## Slc9c1 (Solute carrier family 9 member C1) in Mus musculus [Q6UJY2]

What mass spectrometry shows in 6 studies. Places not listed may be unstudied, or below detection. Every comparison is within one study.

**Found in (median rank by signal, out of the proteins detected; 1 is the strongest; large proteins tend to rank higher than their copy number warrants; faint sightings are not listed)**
- liver: no. 3700 of 7400 (3 studies, 2700 to 7300)

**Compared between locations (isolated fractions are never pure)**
- Mus musculus | GFP-positive interneurons vs GFP-negative cells, both from sham mice | 2.3× higher (n=6)
- Mus musculus | GFP-positive interneurons vs GFP-negative cells, both sham | 3.3× higher (n=6)
- Mus musculus | villi vs crypts, both pair-fed | 3.9× higher (n=7)